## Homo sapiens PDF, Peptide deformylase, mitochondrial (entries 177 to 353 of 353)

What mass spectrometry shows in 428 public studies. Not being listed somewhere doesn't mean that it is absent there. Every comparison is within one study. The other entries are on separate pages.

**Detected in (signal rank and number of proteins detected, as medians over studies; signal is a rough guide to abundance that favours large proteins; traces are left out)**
- synovial fibroblasts: no. 3700 of 6000 (1 study)
- THP-1 cells: no. 3800 of 6400 (3 studies, 3600 to 4000)
- UM-UC-3 cells: no. 3400 of 5200 (1 study)
- pancreatic islets: no. 4000 of 6900 (1 study)
- ovarian tumor: no. 4500 of 8900 (1 study)
- BT-549 cells: no. 4000 of 7000 (1 study)
- MOLT-4 cells: no. 3400 of 5000 (1 study)
- embryoid bodies: no. 4100 of 7200 (1 study)
- A549 cells (Homo sapiens with Influenza B virus): no. 3500 of 5300 (1 study)
- SH-SY5Y cells: no. 4500 of 8700 (7 studies, 320 to 5600)
- prefrontal cortex: no. 4500 of 8500 (1 study)
- Huh7 cells (Homo sapiens with SARS coronavirus): no. 3900 of 6500 (1 study)
- HEL92.1.7 cells: no. 3700 of 5800 (1 study)
- WM239A cells: no. 4100 of 7200 (1 study)
- Panc 10.05 cells: no. 3600 of 5500 (1 study)
- iPSC-derived macrophages: no. 4700 of 9100 (1 study)
- HEL cells: no. 3600 of 5500 (1 study)
- tumor pericytes: no. 3700 of 5600 (1 study)
- D283 Med cells: no. 4800 of 9600 (1 study)
- kidney tubulointerstitium: no. 4100 of 6800 (1 study)
- differentiated neural progenitor cells: no. 3800 of 5900 (1 study)
- pancreas: no. 3900 of 6200 (3 studies, 2200 to 3900)
- HEK293 Flp-In cells: no. 4600 of 8400 (1 study)
- MCF7 and T47D cells: no. 4300 of 7400 (1 study)
- bone marrow plasma cells: no. 3900 of 5900 (1 study)
- U2OS cells: no. 4400 of 7600 (7 studies, 2600 to 4700)
- AMO-1 cells: no. 3600 of 5300 (1 study)
- OV81.2 cells: no. 4300 of 7200 (1 study)
- 293T cells: no. 4400 of 7600 (1 study)
- retinal pigment epithelium: no. 4300 of 7100 (1 study)
- embryonic stem cells: no. 4800 of 9000 (3 studies, 4800 to 6200)
- HMC3 cells: no. 4600 of 8100 (2 studies, 4100 to 5000)
- PC-3 cells: no. 4500 of 7600 (3 studies, 3900 to 5400)
- hepatic stellate cells: no. 4100 of 6400 (1 study)
- anterior lens capsule: no. 3800 of 5500 (1 study)
- iPSC-derived cardiac cells: no. 4300 of 6800 (1 study)
- 293T cells (Homo sapiens with Severe acute respiratory syndrome coronavirus 2): no. 4500 of 7600 (1 study)
- colon cancer cells: no. 4000 of 6100 (1 study)
- valve interstitial cells: no. 4500 of 7600 (1 study)
- BT-20 cells: no. 4700 of 8100 (1 study)
- cortical organoids: no. 4000 of 6100 (1 study)
- RKO cells: no. 4400 of 7100 (4 studies, 3100 to 5000)
- exocrine pancreas parenchyma: no. 4000 of 5900 (1 study)
- cultured breast cell line: no. 4400 of 6900 (1 study)
- OVCAR-3 cells: no. 4900 of 8700 (2 studies, 4300 to 5600)
- OVCAR-8 cells: no. 4200 of 6300 (2 studies, 3900 to 4500)
- NB4 cells: no. 4100 of 6000 (1 study)
- MV4-11 cells: no. 4600 of 7400 (3 studies, 2800 to 5200)
- MelJuSo cells: no. 4400 of 6700 (1 study)
- MDA-MB-231 cells: no. 4600 of 7300 (8 studies, middle half 3400 to 5100)
- liver spheroids: no. 4100 of 5900 (1 study)
- KM12C cells: no. 4400 of 6800 (1 study)
- induced neurons: no. 5000 of 8700 (2 studies, 3900 to 6200)
- white matter: no. 4500 of 6900 (1 study)
- SUM159PT cells: no. 4400 of 6400 (1 study)
- AsPC-1 cells: no. 4500 of 6700 (1 study)
- pericytes (Homo sapiens with Severe acute respiratory syndrome coronavirus 2): no. 4500 of 6500 (1 study)
- QBI-293 cells: no. 4600 of 7000 (1 study)
- OCI-Ly1 cells: no. 5000 of 7900 (1 study)
- LNCaP AI cells: no. 4600 of 6700 (1 study)
- pericytes: no. 4500 of 6500 (1 study)
- Hep3B2.1-7 cells: no. 4600 of 6600 (1 study)
- 1BR3-hTERT cells: no. 4900 of 7400 (1 study)
- MEL202 R625G-DEG cells: no. 5100 of 7900 (1 study)
- KM12SM cells: no. 4700 of 6700 (1 study)
- CD34+ hematopoietic stem/progenitor cells: no. 4800 of 7000 (1 study)
- SNU-C5 cells: no. 5200 of 8000 (1 study)
- SNU-C5 cells (Homo sapiens with Escherichia coli): no. 5700 of 9100 (1 study)
- iPSC-derived astrocytes (Homo sapiens with JC polyomavirus): no. 5200 of 7600 (1 study)
- TT cells: no. 5300 of 8100 (1 study)
- NALM-6 cells: no. 5400 of 8100 (1 study)
- Mast97 cells: no. 5700 of 8700 (1 study)
- HMy2.C1R cells: no. 5400 of 7700 (1 study)
- KYSE-270 cells: no. 5700 of 8300 (1 study)
- lentoid bodies: no. 5900 of 8700 (1 study)
- endothelial colony forming cells: no. 5800 of 8300 (1 study)
- foreskin fibroblasts: no. 6100 of 9000 (1 study)
- NCI-H660 cells: no. 6300 of 9500 (1 study)
- MAST109 cells: no. 6000 of 8700 (1 study)
- MDA-MB-468 cells: no. 6900 of 11000 (1 study)

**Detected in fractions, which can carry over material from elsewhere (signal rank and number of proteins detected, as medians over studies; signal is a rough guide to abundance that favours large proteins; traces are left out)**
- MDA-MB-231 cells, membranes: no. 170 of 4300 (1 study)
- IMR-90 cells, soluble fraction: no. 780 of 7100 (1 study)
- K562 cells, mitochondria: no. 530 of 3100 (1 study)
- HCT116 cells, mitochondria: no. 500 of 2700 (1 study)
- HEK293T cells, mitochondria: no. 650 of 2800 (1 study)
- HEK293 cells, mitochondria: no. 1100 of 6900 (3 studies, 850 to 1500)
- liver, low-speed pellet: no. 820 of 3600 (1 study)

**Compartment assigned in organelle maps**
- mitochondrion: U2OS cells, NCI-H1568 cells, NCI-H1975 cells, NCI-H2009 cells, Flp-In 293 cells, MRC-5 cells, HEK293 cells, THP-1 cells, A549 cells
- mitochondrial membrane: HCC827 cells, MCF7 cells, NCI-H322 cells, U251 cells

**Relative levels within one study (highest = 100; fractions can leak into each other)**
- BT-20 cells 100, MCF7 cells 75, T47D cells 72, SUM149PT cells 72, down to HCC1143 cells 30
- induced pluripotent stem cells 100, embryoid bodies 60, foreskin fibroblasts 36
- A375 cells 100, SK-MEL-1 cells 89, SK-MEL-3 cells 74, SH-4 cells 55, down to G-361 cells 44
- SU.86.86 cells 100, TT cells 37, KYSE-270 cells 26, COR-L24 cells 18
- HepG2 cells 100, Huh7 cells 40, HLF cells 36, Hep3B cells 33, down to PLC/PRF/5 cells 12
- Jurkat cells 100, SK-MEL-2 cells 93, MCF7 cells 79, SK-MEL-147 cells 72, down to LPS141 cells 20
- HepG2 cells 100, LNCaP cells 46, K562 cells 28, MCF7 cells 24, down to U2OS cells 2
- fractions of MDA-MB-231 cells: motile vesicles 100, blebbisomes 96, large extracellular vesicles 13, small extracellular vesicles 3

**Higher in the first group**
- RTCB knockout vs non-targeting control, both pre-treated with interferon alpha [human A549 lung adenocarcinoma cells pre-treated with interferon alpha]: quantified only in RTCB KO (n=4)
- cortical organoids (IDMA medium) vs undifferentiated iPSCs [10-week cortical organoids differentiated from human induced pluripotent stem cells vs human induced pluripotent stem cells (UCLiOO017-A-1 line)]: 1.8-fold (n=3)
- cortical organoids (BrainPhys medium) vs undifferentiated iPSCs [10-week cortical organoids differentiated from human induced pluripotent stem cells vs human induced pluripotent stem cells (UCLiOO017-A-1 line)]: 2.2-fold (n=3)
- rosiglitazone vs solvent control [adipocytes differentiated in culture from stromal vascular fraction cells of human subcutaneous adipose tissue]: 2.7-fold (n=7)
- gefitinib-resistant HCC827/GR vs parental HCC827 [human HCC827 lung adenocarcinoma cells]: 1.7-fold (n=3)
- narciclasine (24 h) vs DMSO [human HMC3 microglial cells]: 1.8-fold (n=3)
- Torin2 (24 h) vs DMSO [human HMC3 microglial cells]: 1.8-fold (n=3)
- MERS-CoV infection (24 h) vs mock [human Huh7 hepatoma cells]: 1.4-fold (n=3)
- Inflachromene (5 days) vs untreated [proliferative early-passage human IMR90 lung fibroblasts]: 2.4-fold (n=3)
- iPSC 201B7 vs parental dermal fibroblasts [human induced pluripotent stem cells 201B7 vs human dermal fibroblasts HDF1388 in culture]: 1.8-fold (n=3)
- HSV-1 (MOI 0.1, 5 days) vs mock infection [human iPSC-derived (KOLF2.1J) neurons differentiated for 21 days]: 1.7-fold (n=3)
- day 13 of differentiation vs day 0 iPSCs [human Ff-I01 iPSCs differentiated into hepatocyte-like cells in 2D culture]: 1.5-fold (n=3)
- day 17 of differentiation vs day 0 iPSCs [human Ff-I01 iPSCs differentiated into hepatocyte-like cells in 2D culture]: 4.9-fold (n=2)
- day 21 of differentiation vs day 0 iPSCs [human Ff-I01 iPSCs differentiated into hepatocyte-like cells in 2D culture]: 4-fold (n=3)
- activation for 6 h vs unstimulated [human Jurkat T cells]: 2-fold (n=3)
- LNCaP prostate cancer cells vs benign RWPE-1 cells, both in MEM [human LNCaP prostate cancer cells vs human RWPE-1 benign prostate epithelial cells]: 3.6-fold (n=3)
- tamoxifen-resistant (TAMR) vs parental, both serum-starved and unstimulated [human MCF7 breast cancer cells]: 1.6-fold (n=3)
- day 120 vs day 40 in hSYN1::dTomato+ neurons [hSYN1::dTomato-positive cells FACS-sorted from telencephalic organoids grown from human H9 dual reporter stem cells]: 1.4-fold (n=3)
- day 59 duct-like organoids vs day 13 pancreatic progenitors [pancreatic cells differentiated in vitro from human embryonic stem cell line HUES8]: 1.9-fold (n=3)
- ZNF217 knockout vs wild type [human RC-K8 lymphoma cell clones]: 1.4-fold (n=4)
- retinoic acid in 10% FBS for 6 days vs undifferentiated [human SH-SY5Y neuroblastoma cells]: 2.9-fold (n=3)
- differentiation for 10 days vs undifferentiated, wild type [human SH-SY5Y neuroblastoma cells]: 1.6-fold (n=3)
- SW620 vs SW480 cells [human SW620 colorectal adenocarcinoma cells vs human SW480 colorectal adenocarcinoma cells]: 1.8-fold (n=3)
- GPX1 shRNA knockdown vs non-targeting control shRNA [human T-5H-FC#1 myxoid liposarcoma model cells transduced with lentiviral shRNA, grown as adherent monolayer cultures]: 2-fold (n=3)
- Semliki Forest virus infection vs mock [human THP-1 cells]: quantified only in SFV infected (n=4)

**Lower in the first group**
- 24 h after induction vs uninduced, both DMSO vehicle [chromatin fraction of human BLaER1 cells]: 2.9-fold (n=3)
- embryoid bodies vs iPSCs [embryoid bodies differentiated from human hi12 iPSCs vs human hi12 induced pluripotent stem cells]: 1.7-fold (n=3)
- embryoid body differentiation vs undifferentiated stem cells [embryoid bodies differentiated from human H9 embryonic stem cells vs human H9 embryonic stem cells]: 1.3-fold (n=3)
- embryoid body differentiation vs undifferentiated stem cells [embryoid bodies differentiated from human HS980 embryonic stem cells vs human HS980 embryonic stem cells]: 1.5-fold (n=3)
- 5 µM FRB44 vs untreated [patient-derived GNS166 glioma stem cells cultured as adherent neural stem cell cultures]: 1.7-fold (n=4)
- ATP5MG-tFT expression vs no fusion protein [human HEK293 Flp-In T-REx cells]: 4-fold (n=4)
- ATP5MG-tFT vs ILE-Deg-tFT expression [human HEK293 Flp-In T-REx cells]: 3.6-fold (n=4)
- GTPBP8 knockout vs wild type [mitochondria isolated from human HEK293 cells]: 2.1-fold (n=3)
- COX6B1 knockout vs wild type [human HEK293 cells]: 1.7-fold (n=3)
- ATP5F1B knockout vs wild type [human HEK293 cells]: 1.8-fold (n=3)
- chronic heat stress 39 °C for 4 days vs 37 °C, Hsp90β knockout [human HEK293T cells]: 1.6-fold (n=3)
- HNF4A DNA-binding domain deletion vs wild type, at day 16 [immature hepatocytes (day 16 of differentiation) derived from human embryonic stem cells]: 1.9-fold (n=4)
- day 1 vs day 0 of neuronal differentiation [H9 human embryonic stem cells differentiating into induced neurons by NGN2 induction]: 1.4-fold (n=2)
- day 2 vs day 0 of neuronal differentiation [H9 human embryonic stem cells differentiating into induced neurons by NGN2 induction]: 1.7-fold (n=2)
- day 4 vs day 0 of neuronal differentiation [H9 human embryonic stem cells differentiating into induced neurons by NGN2 induction]: 2.4-fold (n=2)
- day 6 vs day 0 of neuronal differentiation [H9 human embryonic stem cells differentiating into induced neurons by NGN2 induction]: 3-fold (n=2); this study has 3 more such comparisons
- day 3 of neuronal differentiation vs undifferentiated iPSCs [human KOLF2.1J iPSCs differentiated into neurons in culture]: 2-fold (n=5)
- basal-out suspension culture vs Matrigel culture, both in differentiation medium for 6 days [human jejunal enteroids derived from adult stem cells]: 1.9-fold (n=4)
- MYLIP knockdown vs non-targeting control [lysosomes isolated by Lyso-IP from human K562 CRISPRi cells (total lysosomal extract)]: 1.3-fold (n=3)
- day 15 of differentiation vs day 0, wild type [human LUHMES cells differentiated towards neurons in culture]: 2.1-fold (n=3)
- CL1-5 cell line vs CL1-0 cell line [membrane proteins from human lung adenocarcinoma cell lines]: 2.2-fold (n=3)
- TR-57 (150 nM, 48 h) vs DMSO vehicle [human MDA-MB-231 triple-negative breast cancer cells]: 1.8-fold (n=11)
- radioresistant OE33R vs parental radiosensitive OE33P [human OE33 oesophageal adenocarcinoma cells]: 1.7-fold (n=4)
- PC3 prostate cancer cells vs benign RWPE-1 cells, both in MEM [human PC3 prostate cancer cells vs human RWPE-1 benign prostate epithelial cells]: 1.8-fold (n=3)
- signet ring carcinoma cells vs non-cancerous epithelial cells [laser-microdissected cells from formalin-fixed prostate tissue of a patient with signet ring cell carcinoma]: 1.8-fold (n=3)
- STAU1 knockdown vs control [human RD embryonal rhabdomyosarcoma cells]: 2.3-fold (n=3)
- day 8 vs day 0 of neuronal induction, 2D culture [human ReNcell neural stem cells differentiated into neurons]: 1.5-fold (n=2)
- day 18 vs day 0 of neuronal induction, 2D culture [human ReNcell neural stem cells differentiated into neurons]: 1.7-fold (n=2)
- MPP8 knockout vs non-targeting control [human SK-N-BE2 neuroblastoma cells expressing Cas9]: quantified only in NTC control (n=3)
- PMA-differentiated M0 macrophages vs undifferentiated THP-1 monocytes [PMA-differentiated human THP-1 macrophages vs human THP-1 cells]: 1.6-fold (n=3)
- BAP1 overexpression vs control [trophoblast organoids derived from human trophoblast stem cells]: 1.6-fold (n=3)
- 10 µM L41 (72 h) vs untreated [human U251 glioblastoma cells]: 1.7-fold (n=3)
- TBXT-inhibiting DARPin D4 vs control DARPin E3_5, both with non-targeting sgRNA [human UM-Chor1 chordoma cells expressing Cas9]: quantified only in control (n=3)

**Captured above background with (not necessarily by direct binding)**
- LNA phosphorothioate SSO pull-down vs beads alone [streptavidin bead pull-downs from lysates of differentiated human KM571 muscle cells]: quantified only in LNA SSO (n=3)
- 2'MOE phosphorothioate SSO pull-down vs beads alone [streptavidin bead pull-downs from lysates of differentiated human KM571 muscle cells]: quantified only in 2'MOE SSO (n=3)
- tcDNA phosphorothioate SSO pull-down vs beads alone [streptavidin bead pull-downs from lysates of differentiated human KM571 muscle cells]: quantified only in tcDNA SSO (n=3)
- tcDNA TSB-C1 pull-down vs beads alone [streptavidin bead pull-downs from lysates of differentiated human KM571 muscle cells]: quantified only in tcDNA TSB-C1 (n=3)
- tcDNA TSB-T3 pull-down vs beads alone [streptavidin bead pull-downs from lysates of differentiated human KM571 muscle cells]: quantified only in tcDNA TSB-T3 (n=3)
- EGFP-MAST1 truncation mast27 pull-down vs EGFP alone [GFP-Trap pull-downs from human HEK293 cells overexpressing EGFP-tagged constructs]: quantified only in MAST1 trunc 27 (n=3)
- EGFP-MAST1 truncation mast116 pull-down vs EGFP alone [GFP-Trap pull-downs from human HEK293 cells overexpressing EGFP-tagged constructs]: quantified only in MAST1 trunc 116 (n=3)
- EGFP-MAST1 truncation mast168 pull-down vs EGFP alone [GFP-Trap pull-downs from human HEK293 cells overexpressing EGFP-tagged constructs]: quantified only in MAST1 trunc 168 (n=3)
- anti-TOMM20 antibody vs control IgG [antibody-guided proximity-labeling pull-downs from human HEK293T cells]: 9.9-fold (n=3)
- Flag-p62 pull-down vs empty vector pull-down [anti-Flag pull-downs from human HEK293T cells]: 6.6-fold (n=3)
- AFG3L2-His pull-down vs cells without His-tagged bait [anti-His pull-downs from human HEK293T Flp-In T-REx cells after DSP cross-linking and digitonin lysis]: 5.7-fold (n=4)
- AFG3L2 E408Q-His pull-down vs cells without His-tagged bait [anti-His pull-downs from human HEK293T Flp-In T-REx cells after DSP cross-linking and digitonin lysis]: 4.4-fold (n=4)
- EV RNA-tagged pull-down vs control, 5 h co-incubation [RNA-binding protein pull-downs from human Jurkat T cells co-incubated with EVs from RBE cells]: 4.1-fold (n=3)
- GFP-PRICKLE1 pull-down vs GFP alone [anti-GFP pull-downs from human MDA-MB-231 breast cancer cells stably expressing GFP or GFP-PRICKLE1]: quantified only in GFP-PRICKLE1 (n=2)
- Flag-Tet2CD pull-down vs empty vector pull-down [anti-FLAG pull-downs from human SW620 colon cancer cells]: quantified only in SW620 Tet2CD (n=3, technical repeats)

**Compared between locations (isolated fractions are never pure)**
- density fraction 7 (mitochondria-enriched EVs) vs fraction 4 (endo-lysosomal-enriched EVs) [extracellular vesicles isolated by density gradient from postmortem brain tissue of individuals with Alzheimer's disease]: 2-fold higher (n=8)
- nucleus vs cytosol, resting cells [Homo sapiens CD4+ T cells]: 2.5-fold higher (n=3)
- fibroblasts vs iPSCs [Homo sapiens]: 2.7-fold lower (n=3)
- hepatic stellate cells vs hepatocytes [Homo sapiens]: 7.4-fold lower (n=3)
- HepG2 cells vs PH5CH hepatocytes [Homo sapiens]: 3.5-fold higher (n=3)
- MoVes vs small EVs [extracellular vesicles from human MDA-MB-231 breast cancer cells]: 33-fold higher (n=3)